# TGGT1_243710 (t-complex protein beta subunit), Toxoplasma gondii

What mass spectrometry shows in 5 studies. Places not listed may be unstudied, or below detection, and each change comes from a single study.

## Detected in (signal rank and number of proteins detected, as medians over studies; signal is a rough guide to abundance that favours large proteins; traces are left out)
tachyzoites  no. 200 of 4400 (3 studies, 200 to 210)
cultured cells  no. 210 of 2600 (1 study)

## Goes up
Toxoplasma gondii infection vs uninfected [cultured human cells]: quantified only in infected (n=6)